RRAD, RRAD, Ras related glycolysis inhibitor and calcium channel regulator, Equus caballus

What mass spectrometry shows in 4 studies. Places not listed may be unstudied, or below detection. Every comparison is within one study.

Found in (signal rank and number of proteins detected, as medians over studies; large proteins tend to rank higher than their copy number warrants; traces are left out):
- right ventricle	rank 1800 of 4600 (1 study)
- left ventricle	rank 1700 of 3600 (2 studies, 1600 to 1800)
- right atrium	rank 2200 of 4800 (1 study)
- common digital extensor tendon	rank 2000 of 3800 (1 study)
- left atrium	rank 1900 of 3100 (3 studies, 810 to 1900)
- superficial digital flexor tendon	rank 2600 of 4600 (1 study)
- deep digital flexor tendon	rank 2500 of 3900 (1 study)

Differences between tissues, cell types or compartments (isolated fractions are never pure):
- superficial digital flexor tendon vs common digital extensor tendon — Equus caballus — 1.7x lower (n=19)